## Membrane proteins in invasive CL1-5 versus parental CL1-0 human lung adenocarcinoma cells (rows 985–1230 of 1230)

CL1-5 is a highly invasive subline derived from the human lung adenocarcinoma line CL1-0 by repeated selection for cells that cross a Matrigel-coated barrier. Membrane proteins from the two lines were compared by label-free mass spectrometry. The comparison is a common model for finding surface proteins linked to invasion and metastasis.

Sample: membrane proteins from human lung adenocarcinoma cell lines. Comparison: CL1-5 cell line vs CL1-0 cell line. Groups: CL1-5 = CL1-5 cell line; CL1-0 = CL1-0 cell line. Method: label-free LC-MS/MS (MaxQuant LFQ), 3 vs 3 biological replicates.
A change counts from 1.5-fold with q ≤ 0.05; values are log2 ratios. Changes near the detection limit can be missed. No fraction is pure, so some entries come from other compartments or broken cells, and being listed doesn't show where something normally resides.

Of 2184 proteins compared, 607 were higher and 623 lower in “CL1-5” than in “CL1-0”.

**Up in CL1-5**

| Gene name | Log2 ratio | Replicates agreeing |
| --- | --- | --- |
| TRAM1 | +0.8 | 3/3 |
| KIAA0319L | +0.8 | 3/3 |
| VPS4A | +0.8 | 3/3 |
| YWHAE | +0.8 | 3/3 |
| GLIPR2 | +0.8 | 3/3 |
| HLA-A | +0.8 | 3/3 |
| TMEM38B | +0.7 | 3/3 |
| TOR1AIP2 | +0.7 | 3/3 |
| SLC35D1 | +0.7 | 3/3 |
| RAB22A | +0.7 | 3/3 |
| RAB5B | +0.7 | 3/3 |
| LRRC8A | +0.7 | 3/3 |
| SLC25A16 | +0.7 | 3/3 |
| AP1B1 | +0.7 | 3/3 |
| HLA-C | +0.7 | 3/3 |
| VPS26A | +0.7 | 3/3 |
| CLCN3 | +0.7 | 3/3 |
| TMED9 | +0.7 | 3/3 |
| SCP2 | +0.7 | 3/3 |
| RPS18 | +0.7 | 3/3 |
| GPX8 | +0.7 | 3/3 |
| RPL29 | +0.7 | 3/3 |
| BID | +0.7 | 3/3 |
| RAB2B | +0.7 | 3/3 |
| RPS8 | +0.7 | 3/3 |
| DPY19L3 | +0.7 | 2/2 |
| BCAP29 | +0.7 | 3/3 |
| RPL27A | +0.7 | 3/3 |
| PSMD2 | +0.7 | 3/3 |
| PEX6 | +0.7 | 3/3 |
| RAB2A | +0.7 | 3/3 |
| CLPTM1L | +0.7 | 3/3 |
| GAPDH | +0.7 | 3/3 |
| FXR1 | +0.7 | 3/3 |
| XXYLT1 | +0.7 | 3/3 |
| RPS15 | +0.7 | 3/3 |
| PEX3 | +0.7 | 3/3 |
| VLDLR | +0.7 | 3/3 |
| NEDD4 | +0.7 | 3/3 |
| ACSL3 | +0.7 | 3/3 |
| SLC12A4 | +0.7 | 3/3 |
| LDLR | +0.7 | 3/3 |
| NAP1L1 | +0.7 | 3/3 |
| ERG28 | +0.7 | 3/3 |
| SEL1L | +0.7 | 3/3 |
| SPG11 | +0.7 | 2/2 |
| FIS1 | +0.7 | 3/3 |
| BET1L | +0.7 | 3/3 |
| ATP8B2 | +0.7 | 3/3 |
| TMEM39A | +0.7 | 3/3 |
| ACTN4 | +0.7 | 3/3 |
| OAT | +0.7 | 3/3 |
| CKAP5 | +0.7 | 3/3 |
| CTPS1/CTPS2 | +0.7 | 3/3 |
| PIP4P2 | +0.7 | 3/3 |
| LSG1 | +0.7 | 3/3 |
| HK1 | +0.7 | 3/3 |
| MARCHF6 | +0.7 | 3/3 |
| RPS4X/RPS4Y1/RPS4Y2 | +0.7 | 3/3 |
| RPS6 | +0.7 | 3/3 |
| DNAAF5 | +0.7 | 3/3 |
| TMEM109 | +0.7 | 3/3 |
| CRELD1 | +0.7 | 3/3 |
| ATP6AP2 | +0.7 | 3/3 |
| PSMD13 | +0.7 | 3/3 |
| ARPC4 | +0.7 | 3/3 |
| EIF4A1 | +0.7 | 3/3 |
| GOLGB1 | +0.7 | 3/3 |
| UBB/RPS27A/UBA52 | +0.7 | 3/3 |
| NOP9 | +0.7 | 3/3 |
| H1-4/H1-2/H1-3 | +0.7 | 3/3 |
| TRPV2 | +0.7 | 3/3 |
| RPL14 | +0.7 | 3/3 |
| MBOAT7 | +0.7 | 3/3 |
| TMED5 | +0.7 | 3/3 |
| AP1G1 | +0.7 | 3/3 |
| RPS17 | +0.7 | 3/3 |
| ABHD17B | +0.6 | 3/3 |
| RPL7A | +0.6 | 3/3 |
| RPS26/RPS26P11 | +0.6 | 3/3 |
| PEX13 | +0.6 | 3/3 |
| RAB9A | +0.6 | 3/3 |
| RPL21 | +0.6 | 3/3 |
| RPL13 | +0.6 | 3/3 |
| RPL26 | +0.6 | 3/3 |
| ABCF1 | +0.6 | 3/3 |
| RAB21 | +0.6 | 3/3 |
| RPL3 | +0.6 | 3/3 |
| RPL32 | +0.6 | 3/3 |
| ANXA2/ANXA2P2 | +0.6 | 3/3 |
| VPS45 | +0.6 | 3/3 |
| SLC25A4 | +0.6 | 3/3 |
| TRAM2 | +0.6 | 3/3 |
| IGSF8 | +0.6 | 3/3 |
| EIF3E | +0.6 | 3/3 |
| PCBP1 | +0.6 | 3/3 |
| RPL27 | +0.6 | 3/3 |
| HSD17B11 | +0.6 | 3/3 |
| PKM | +0.6 | 3/3 |
| CEP131 | +0.6 | 3/3 |
| HACL1 | +0.6 | 3/3 |
| SLC39A1 | +0.6 | 3/3 |
| MICB | +0.6 | 3/3 |
| ALG12 | +0.6 | 3/3 |
| PEX1 | +0.6 | 3/3 |
| LBR | +0.6 | 3/3 |
| TMEM208 | +0.6 | 3/3 |
| IPO4 | +0.6 | 3/3 |
| RALA | +0.6 | 3/3 |
| PTDSS1 | +0.6 | 3/3 |
| VCP | +0.6 | 3/3 |
| TMEM43 | +0.6 | 3/3 |
| TPI1 | +0.6 | 3/3 |
| LARP1 | +0.6 | 3/3 |

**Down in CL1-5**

| Gene | Log2 ratio | Replicates agreeing |
| --- | --- | --- |
| RAB3GAP2 | -0.9 | 3/3 |
| NBAS | -0.9 | 3/3 |
| RSPRY1 | -0.9 | 3/3 |
| ACOX1 | -0.9 | 3/3 |
| STOML2 | -0.9 | 3/3 |
| ACP2 | -0.9 | 3/3 |
| MRPL47 | -0.9 | 3/3 |
| MRPL21 | -0.9 | 3/3 |
| ATAD3A | -0.9 | 3/3 |
| NDUFB11 | -0.8 | 3/3 |
| ERBIN | -0.8 | 3/3 |
| PHB1 | -0.8 | 3/3 |
| SRPRA | -0.8 | 3/3 |
| PHB2 | -0.8 | 3/3 |
| ARHGEF2 | -0.8 | 3/3 |
| UFL1 | -0.8 | 3/3 |
| JAGN1 | -0.8 | 3/3 |
| NDUFA13 | -0.8 | 3/3 |
| L2HGDH | -0.8 | 2/2 |
| MCM7 | -0.8 | 3/3 |
| PTCD3 | -0.8 | 3/3 |
| GNB1/GNB2 | -0.8 | 3/3 |
| RHOF | -0.8 | 2/2 |
| PICALM | -0.8 | 3/3 |
| NDUFB5 | -0.8 | 3/3 |
| GNG5 | -0.8 | 2/2 |
| DHRS13 | -0.8 | 3/3 |
| SLC25A40 | -0.8 | 3/3 |
| OPA3 | -0.8 | 3/3 |
| UQCRC2 | -0.8 | 3/3 |
| SMIM13 | -0.8 | 3/3 |
| EIF4A3 | -0.8 | 2/2 |
| TSPAN6 | -0.8 | 3/3 |
| CS | -0.8 | 3/3 |
| TBRG4 | -0.8 | 2/2 |
| SEPTIN7 | -0.8 | 3/3 |
| LYST | -0.8 | 2/2 |
| APH1A | -0.8 | 3/3 |
| TMEM63A | -0.8 | 3/3 |
| IDH3B | -0.8 | 3/3 |
| CYFIP1 | -0.8 | 3/3 |
| CYC1 | -0.8 | 3/3 |
| MRPS14 | -0.8 | 3/3 |
| TMX1 | -0.8 | 3/3 |
| HACD2 | -0.8 | 3/3 |
| AKAP1 | -0.8 | 3/3 |
| IGF2R | -0.8 | 3/3 |
| ALG10/ALG10B | -0.8 | 3/3 |
| PITRM1 | -0.8 | 3/3 |
| MRPL2 | -0.8 | 3/3 |
| TOR1AIP1 | -0.8 | 3/3 |
| CNNM2 | -0.8 | 2/2 |
| VAC14 | -0.8 | 3/3 |
| ABCB8 | -0.8 | 3/3 |
| STBD1 | -0.8 | 3/3 |
| SDHD | -0.7 | 3/3 |
| MT-ND2 | -0.7 | 2/2 |
| C1QBP | -0.7 | 3/3 |
| PREB | -0.7 | 3/3 |
| VMA12 | -0.7 | 3/3 |
| PARP1 | -0.7 | 3/3 |
| DDX56 | -0.7 | 2/2 |
| SLC25A3 | -0.7 | 3/3 |
| DNAJB11 | -0.7 | 3/3 |
| CLCN5 | -0.7 | 3/3 |
| DLD | -0.7 | 3/3 |
| STXBP2 | -0.7 | 3/3 |
| IQGAP1 | -0.7 | 3/3 |
| TNPO3 | -0.7 | 3/3 |
| BRIX1 | -0.7 | 3/3 |
| LAMTOR3 | -0.7 | 3/3 |
| PYCR2 | -0.7 | 3/3 |
| PSMC6 | -0.7 | 3/3 |
| SLC35B2 | -0.7 | 3/3 |
| NCL | -0.7 | 3/3 |
| FBL | -0.7 | 3/3 |
| MRPL15 | -0.7 | 3/3 |
| ACAT1 | -0.7 | 3/3 |
| NOTCH2 | -0.7 | 3/3 |
| NDUFA6 | -0.7 | 3/3 |
| MT-ND1 | -0.7 | 3/3 |
| ACSL1 | -0.7 | 3/3 |
| CALM1 | -0.7 | 3/3 |
| PDHB | -0.7 | 3/3 |
| PLOD1 | -0.7 | 3/3 |
| EBP | -0.7 | 3/3 |
| MRPL18 | -0.7 | 3/3 |
| HSPA9 | -0.7 | 3/3 |
| SELENOS | -0.7 | 3/3 |
| KIF5B | -0.7 | 3/3 |
| BLMH | -0.7 | 3/3 |
| DNAJC13 | -0.7 | 3/3 |
| MFSD8 | -0.7 | 3/3 |
| TJP1 | -0.7 | 3/3 |
| LNPEP | -0.7 | 3/3 |
| POR | -0.7 | 3/3 |
| IGF2BP1 | -0.7 | 3/3 |
| NCSTN | -0.7 | 3/3 |
| RRAS | -0.7 | 3/3 |
| PRPF8 | -0.7 | 3/3 |
| ALDH18A1 | -0.7 | 3/3 |
| FASN | -0.6 | 3/3 |
| RAB29 | -0.6 | 3/3 |
| RHBDD2 | -0.6 | 3/3 |
| TMEM160 | -0.6 | 3/3 |
| EEA1 | -0.6 | 3/3 |
| GOLT1B | -0.6 | 3/3 |
| MELTF | -0.6 | 3/3 |
| GART | -0.6 | 3/3 |
| TMUB1 | -0.6 | 3/3 |
| PKP4 | -0.6 | 3/3 |
| PODXL2 | -0.6 | 3/3 |
| AAAS | -0.6 | 3/3 |
| SLC9A7 | -0.6 | 3/3 |
| NME2 | -0.6 | 3/3 |
| PDHA1/PDHA2 | -0.6 | 3/3 |
| DHX9 | -0.6 | 3/3 |
| SDHB | -0.6 | 2/2 |
| NIPA1 | -0.6 | 3/3 |
| SLC25A26 | -0.6 | 3/3 |
| MYBBP1A | -0.6 | 3/3 |
| PATL1 | -0.6 | 3/3 |
| IER3IP1 | -0.6 | 3/3 |
| OCIAD1 | -0.6 | 3/3 |
| SLC38A7 | -0.6 | 2/2 |
| DLAT | -0.6 | 3/3 |
| SEC61A2 | -0.6 | 3/3 |
| SDHC | -0.6 | 3/3 |
| MPZL1 | -0.6 | 3/3 |
| ATP13A1 | -0.6 | 3/3 |
| NDUFAF4 | -0.6 | 3/3 |
| PKMYT1 | -0.6 | 3/3 |